**HexCer 36:1;O2**

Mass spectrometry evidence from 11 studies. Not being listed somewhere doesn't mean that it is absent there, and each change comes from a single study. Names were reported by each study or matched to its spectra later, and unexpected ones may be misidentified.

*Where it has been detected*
* HEK293 cells (Homo sapiens): 1 study
* blood plasma (Homo sapiens): 1 study
* 22Rv1 cells (Homo sapiens): 1 study
* A375 cells (Homo sapiens): 1 study
* frontal cortex (Homo sapiens): 1 study
* C2C12 cells (Mus musculus): 1 study
* adrenal gland (Mus musculus): 1 study
* brown adipose tissue (Mus musculus): 1 study
* eye (Mus musculus): 1 study
* testis (Mus musculus): 1 study
* retina (Mus musculus): 1 study
* heart (Mus musculus): 1 study
* cerebral cortex (Mus musculus): 1 study
* feces (Mus musculus): 1 study
* hippocampus (Rattus norvegicus): 1 study
* kidney (Rattus norvegicus): 1 study
* lung (Rattus norvegicus): 1 study
* optic chiasm (Xenopus laevis): 1 study
* optic tectum (Xenopus laevis): 1 study

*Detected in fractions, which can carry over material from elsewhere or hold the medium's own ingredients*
* frontal cortex, extracellular vesicles (Homo sapiens): 1 study

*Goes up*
* specific-pathogen-free microbiota vs germ-free [feces of adult C57BL/6 mice]: 7.6× (n=6)

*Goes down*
* ranolazine vs no ranolazine, in vemurafenib-resistant cells [human A375 melanoma cells]: 32× (n=4)